## Slc4a8 – Electroneutral sodium bicarbonate exchanger 1, Mus musculus

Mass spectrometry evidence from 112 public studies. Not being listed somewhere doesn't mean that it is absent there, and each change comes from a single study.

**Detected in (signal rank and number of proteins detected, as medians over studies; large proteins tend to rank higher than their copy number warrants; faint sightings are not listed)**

- mixed forebrain culture  no. 970 of 3300 (1 study)
- thalamus  no. 1800 of 8800 (1 study)
- cultured hippocampal neurons  no. 1500 of 4400 (1 study)
- prefrontal cortex  no. 2000 of 5600 (4 studies, 1400 to 2700)
- hypothalamus  no. 2300 of 6700 (4 studies, 2100 to 3800)
- cortical neurons  no. 2300 of 6500 (4 studies, 1800 to 3200)
- brain endothelial cells  no. 2400 of 6400 (2 studies, 2000 to 2700)
- brain  no. 2500 of 6000 (29 studies, middle half 2200 to 3200)
- cultured microglia  no. 2700 of 7000 (1 study)
- dentate gyrus  no. 2300 of 4700 (1 study)
- striatum  no. 3000 of 7800 (3 studies, 2000 to 3600)
- hippocampus  no. 2500 of 5300 (22 studies, middle half 2200 to 2900)
- neural retina  no. 2700 of 6200 (2 studies, 2400 to 3100)
- primary neurons  no. 3400 of 9200 (1 study)
- cerebral cortex  no. 2700 of 5600 (10 studies, middle half 2100 to 2900)
- oocytes  no. 2200 of 3700 (1 study)
- retina  no. 2800 of 5400 (6 studies, 2400 to 3700)
- hippocampal neurons  no. 3300 of 7300 (2 studies, 2500 to 4200)
- olfactory bulb  no. 2900 of 5200 (2 studies, 2200 to 3600)
- cerebellum  no. 3500 of 6600 (5 studies, 2400 to 4200)
- liver  no. 4100 of 8300 (2 studies, 3200 to 4900)
- kidney  no. 4600 of 11000 (1 study)
- colon (Mus musculus with Citrobacter rodentium)  no. 3100 of 4700 (1 study)
- cortical GFP-negative cells  no. 3200 of 4700 (1 study)
- B16 cells  no. 3900 of 5600 (1 study)
- cortex  no. 4300 of 6700 (1 study)

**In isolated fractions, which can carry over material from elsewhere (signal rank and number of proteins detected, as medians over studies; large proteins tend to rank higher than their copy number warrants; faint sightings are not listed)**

- B16-F1R2 cells, extracellular vesicles  no. 380 of 1500 (1 study)
- brain, membranes  no. 760 of 3900 (3 studies, 600 to 1000)
- striatum, synaptosomes  no. 1600 of 7800 (1 study)
- brain, synaptoneurosomes  no. 1200 of 4300 (1 study)
- cerebral cortex, synaptoneurosomes  no. 1700 of 8600 (1 study)

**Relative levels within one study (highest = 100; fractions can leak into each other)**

- cultured microglia 100, BV-2 cells 1
- brain 100, kidney 21, liver 18
- fractions of 4T1 cells: motile vesicles 100, small extracellular vesicles 15, 2800 g pellet 11, large extracellular vesicles 10, down to blebbisomes 8

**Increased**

- medium from Atg7 knockout adipocytes vs medium from wild type adipocytes, both on high-fat diet — medium conditioned for 24 h by gonadal white adipose tissue adipocytes from high-fat-diet-fed mice — 1.8x (n=4)

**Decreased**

- cyclopiazonic acid (36 h) vs untreated — cranial motor neurons induced from mouse embryonic stem cells — 1.4x (n=2)
- 6-AN/Cys@ZIF-8 (24 h) vs untreated — mouse Hepa1-6 hepatoma cells — 2x (n=4)
- 4F mini-oocytes (day 21) vs in vivo fully grown oocytes — oocyte-like cells (mini-oocytes) induced in culture from mouse embryonic stem cells vs fully grown oocytes collected from ovaries of mice — 2.8x (n=3)

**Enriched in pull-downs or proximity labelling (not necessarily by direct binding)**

- astrocyte TurboID endfoot pull-down vs tdTomato control pull-down, both PBS-injected — streptavidin pull-downs of biotinylated proteins from isolated cortical blood vessels of adult mice with astrocyte-specific AAV expression — quantified only in TurboID PBS (n=3)
- astrocyte TurboID endfoot pull-down vs tdTomato control pull-down, both LPS-injected — streptavidin pull-downs of biotinylated proteins from isolated cortical blood vessels of adult mice with astrocyte-specific AAV expression — quantified only in TurboID LPS (n=3)

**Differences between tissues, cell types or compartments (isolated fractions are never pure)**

- MoVes vs small EVs — extracellular vesicles from mouse 4T1 breast cancer cells — 7.4x higher (n=3)
- MoVes vs large EVs — extracellular vesicles from mouse 4T1 breast cancer cells — 8.4x higher (n=3)
- isolated brain endothelial cells vs full brain tissue — Mus musculus — 1.7x lower (n=4)
- cerebellum vs hippocampus, males — Mus musculus synaptic membranes — 1.6x lower (n=4)
- GFP-positive interneurons vs GFP-negative cells, both sham — Mus musculus — 1.8x higher (n=6)
- dorsal spinal cord vs dorsal root ganglia — Mus musculus — quantified only in Spinal cord (n=6)
- kidney vs brain — Mus musculus — 4.9x lower (n=2)
- liver vs brain — Mus musculus — 5.6x lower (n=2)

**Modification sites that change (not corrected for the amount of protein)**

- S1045 phosphorylation (Q8JZR6): high KCl (56 mM, 5 min) vs low KCl (5.6 mM, 5 min) — cultured hippocampal neurons from mouse embryos (DIV21) — 1.5x lower (n=4)
- S1046 phosphorylation (Q8JZR6): high KCl (56 mM, 5 min) vs low KCl (5.6 mM, 5 min) — cultured hippocampal neurons from mouse embryos (DIV21) — 1.4x lower (n=4)
- S246 phosphorylation (Q8JZR6): pilocarpine-induced status epilepticus vs mock treatment, both 4 h after, diazepam given to both — hippocampus of adult male C57BL/6N mice — 1.4x higher (n=4)
- S246 phosphorylation (Q8JZR6): pilocarpine-induced status epilepticus vs mock treatment, both 24 h after, diazepam given to both — hippocampus of adult male C57BL/6N mice — 1.4x lower (n=4)
- Y48 phosphotyrosine (Q8JZR6): Fgfr2 lacking exon 18 vs full-length Fgfr2 — mouse NMuMG mammary epithelial cells stably expressing the indicated construct — 2.5x higher (n=3)